# Rattus norvegicus Ubiquitin-ribosomal protein eS31 fusion protein (Rps27a-ps28)

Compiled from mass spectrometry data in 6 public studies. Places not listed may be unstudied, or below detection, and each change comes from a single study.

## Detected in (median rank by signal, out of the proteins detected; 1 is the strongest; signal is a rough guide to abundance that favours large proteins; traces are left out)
- lung | no. 140 of 5100 (1 study)
- skeletal muscle | no. 170 of 3400 (1 study)
- bone marrow mesenchymal stromal cells | no. 540 of 7300 (1 study)
- kidney | no. 970 of 3800 (2 studies, 240 to 1700)
- PC12 cells | no. 1100 of 3900 (1 study)

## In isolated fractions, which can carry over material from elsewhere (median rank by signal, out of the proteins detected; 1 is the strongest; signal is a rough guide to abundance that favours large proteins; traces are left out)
- liver, microsomes | no. 250 of 5400 (1 study)
- spleen, extracellular matrix extract | no. 95 of 480 (1 study)